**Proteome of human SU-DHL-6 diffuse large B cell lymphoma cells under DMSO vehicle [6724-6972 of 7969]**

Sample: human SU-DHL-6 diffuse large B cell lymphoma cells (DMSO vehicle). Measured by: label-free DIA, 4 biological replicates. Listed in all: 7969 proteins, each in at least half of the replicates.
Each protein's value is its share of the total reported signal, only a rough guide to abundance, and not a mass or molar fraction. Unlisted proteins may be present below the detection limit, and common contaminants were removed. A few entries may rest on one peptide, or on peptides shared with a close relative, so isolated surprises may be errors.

| gene | share (ppm) |
| --- | --- |
| ZRSR2 | 2.1 |
| TERF1 | 2.1 |
| ALG9 | 2.1 |
| CCDC28B | 2.1 |
| EID2 | 2.1 |
| SUV39H2 | 2.1 |
| ICE2 | 2.1 |
| TCEANC2 | 2.1 |
| SNX32 | 2.1 |
| MAP3K6 | 2.1 |
| GPAM | 2.1 |
| PCTP | 2.1 |
| SLC38A10 | 2.1 |
| RAB20 | 2.1 |
| R3HCC1L | 2.1 |
| SUPT7L | 2.1 |
| SFR1 | 2.1 |
| TMEM63B | 2.1 |
| GUCY1A1 | 2.1 |
| CDPF1 | 2.1 |
| TPM2/TPM1 | 2.1 |
| FBXO30 | 2.1 |
| MYO10 | 2.1 |
| WBP1L | 2.1 |
| CDK19 | 2.1 |
| YIPF1 | 2.1 |
| MIB2 | 2 |
| TTC13 | 2 |
| PLXND1 | 2 |
| TRAF7 | 2 |
| STS | 2 |
| MYC | 2 |
| SCRN3 | 2 |
| ZNF385B | 2 |
| CORO2B | 2 |
| MINK1 | 2 |
| GID4 | 2 |
| MARK1 | 2 |
| ZFTA | 2 |
| METTL18 | 2 |
| TRPV2 | 2 |
| CHST10 | 2 |
| ZBTB8OS | 2 |
| DCAF5 | 2 |
| AGPAT3 | 2 |
| HOMEZ | 2 |
| NUDT6 | 2 |
| RAD51D | 2 |
| AKIRIN2 | 2 |
| THBS4/COMP | 2 |
| PARVG | 2 |
| OSBPL2 | 2 |
| ACSM3 | 2 |
| SPATA2 | 2 |
| APCDD1 | 2 |
| TMEM237 | 2 |
| ZDHHC3 | 2 |
| SH3RF1 | 2 |
| ADCK5 | 2 |
| SLC25A16 | 2 |
| EURL | 2 |
| MYO1C | 2 |
| BCLAF3 | 2 |
| JADE1 | 2 |
| EPC2 | 1.9 |
| TLE1 | 1.9 |
| KLHL36 | 1.9 |
| SOX7 | 1.9 |
| MYO9A | 1.9 |
| SLC38A7 | 1.9 |
| COMMD5 | 1.9 |
| SNX30 | 1.9 |
| ACTR3B | 1.9 |
| FBXL8 | 1.9 |
| SNRNP35 | 1.9 |
| MARCHF8 | 1.9 |
| EIF2AK1 | 1.9 |
| E2F6 | 1.9 |
| CRAMP1 | 1.9 |
| FAM234A | 1.9 |
| ATN1 | 1.9 |
| L3MBTL3 | 1.9 |
| RPP14 | 1.9 |
| ULK1 | 1.9 |
| MTFMT | 1.9 |
| APBA3 | 1.9 |
| BECN1 | 1.9 |
| ST3GAL1 | 1.9 |
| TMEM131 | 1.9 |
| ZFY/ZFX | 1.9 |
| ZNF250 | 1.9 |
| AMOT | 1.9 |
| PITPNM2 | 1.9 |
| SLC8A1 | 1.9 |
| CLK4 | 1.9 |
| COL6A1 | 1.9 |
| SPRYD3 | 1.9 |
| CENPT | 1.9 |
| NCKAP5L | 1.9 |
| YIF1A | 1.9 |
| C6orf89 | 1.9 |
| LRP11 | 1.9 |
| SVIL | 1.9 |
| DHRS13 | 1.9 |
| MSANTD2 | 1.8 |
| PHACTR1 | 1.8 |
| SNN | 1.8 |
| POLR3G | 1.8 |
| RAD51C | 1.8 |
| AMOTL1 | 1.8 |
| BCOR | 1.8 |
| RALGAPA1 | 1.8 |
| PCMTD1 | 1.8 |
| MAP3K1 | 1.8 |
| ANGEL2 | 1.8 |
| ZSCAN2 | 1.8 |
| ARL17A | 1.8 |
| RAG2 | 1.8 |
| DIP2A | 1.8 |
| PDK2 | 1.8 |
| UBE2J2 | 1.8 |
| CIB1 | 1.8 |
| KLHL25 | 1.8 |
| HASPIN | 1.8 |
| C1GALT1C1 | 1.8 |
| CDON | 1.8 |
| KMT2E/SETD5 | 1.8 |
| YIPF6 | 1.8 |
| HEATR6 | 1.8 |
| EFCAB14 | 1.8 |
| XRCC3 | 1.8 |
| TNFRSF13C | 1.8 |
| CNTROB | 1.8 |
| C18orf21 | 1.8 |
| JUNB | 1.8 |
| VGLL4 | 1.8 |
| CENPN | 1.8 |
| PWWP3A | 1.8 |
| TTC17 | 1.8 |
| WRN | 1.8 |
| SALL2 | 1.8 |
| H2BC15 | 1.8 |
| PHF21A | 1.8 |
| TSPAN33 | 1.7 |
| ZCCHC4 | 1.7 |
| ZNF286A/ZNF286B | 1.7 |
| GORASP1 | 1.7 |
| LSM5 | 1.7 |
| DNA2 | 1.7 |
| KCTD20 | 1.7 |
| TMEM104 | 1.7 |
| TMSB10 | 1.7 |
| ITSN1 | 1.7 |
| RDH10 | 1.7 |
| GLCE | 1.7 |
| NGRN | 1.7 |
| EDA | 1.7 |
| PMM1 | 1.7 |
| TPK1 | 1.7 |
| CPNE7 | 1.7 |
| ABHD15 | 1.7 |
| MTFR1 | 1.7 |
| LRRC41 | 1.7 |
| TRIM8 | 1.7 |
| AMY2A/AMY1B/AMY1C/… | 1.7 |
| GFOD1 | 1.7 |
| KCNN4 | 1.7 |
| SNX14 | 1.7 |
| ABI3 | 1.7 |
| SECISBP2 | 1.7 |
| PAGE4 | 1.7 |
| RBL1 | 1.7 |
| RCHY1 | 1.7 |
| MYL4 | 1.7 |
| MAN2C1 | 1.7 |
| MED26 | 1.7 |
| CSNK1G3 | 1.7 |
| FAM193B | 1.7 |
| CYTH3 | 1.7 |
| TEC | 1.7 |
| ARG2 | 1.6 |
| FANCA | 1.6 |
| NPRL3 | 1.6 |
| YBX2 | 1.6 |
| UBE2Q2 | 1.6 |
| ASXL1 | 1.6 |
| RMND1 | 1.6 |
| EMC9 | 1.6 |
| ZBTB18 | 1.6 |
| PRXL2C | 1.6 |
| SNX13 | 1.6 |
| ASTE1 | 1.6 |
| TAF1C | 1.6 |
| PPEF1 | 1.6 |
| CASP10 | 1.6 |
| GPANK1 | 1.6 |
| ANAPC16 | 1.6 |
| GARRE1 | 1.6 |
| XYLT2 | 1.6 |
| PHAF1 | 1.6 |
| FANCE | 1.6 |
| SOX4/SOX12/SOX11 | 1.6 |
| RNF166 | 1.6 |
| POLK | 1.6 |
| MAP4K2 | 1.6 |
| TSPYL1 | 1.6 |
| DONSON | 1.6 |
| KLHL18 | 1.6 |
| CDC25C | 1.6 |
| SGK3 | 1.6 |
| TYRO3 | 1.6 |
| MFNG | 1.6 |
| PABIR1 | 1.6 |
| SYT10 | 1.6 |
| GFI1 | 1.6 |
| CLCN5 | 1.6 |
| GID8 | 1.6 |
| NEXN | 1.6 |
| POC1B | 1.6 |
| RETREG1 | 1.6 |
| GDPD1 | 1.6 |
| BCL2L11 | 1.6 |
| HEMK2 | 1.6 |
| PDP2 | 1.6 |
| PCDHGB1/PCDHB2/PCDHB7/… | 1.6 |
| SPECC1 | 1.6 |
| PTTG1/PTTG2 | 1.6 |
| ITGB3BP | 1.6 |
| GNA12 | 1.6 |
| S100A8 | 1.6 |
| SLC26A2 | 1.6 |
| TOB2 | 1.6 |
| SRF | 1.6 |
| PAGR1 | 1.6 |
| RLF | 1.6 |
| TK2 | 1.6 |
| CSNK1G2 | 1.6 |
| DYRK2 | 1.5 |
| RAB30 | 1.5 |
| CENPW | 1.5 |
| ZNF516 | 1.5 |
| ESRRA/ESRRB | 1.5 |
| ALMS1 | 1.5 |
| ENPP2 | 1.5 |
| YES1 | 1.5 |
| DHX58 | 1.5 |
| NDUFB1 | 1.5 |
| SPNS1 | 1.5 |
| FZR1 | 1.5 |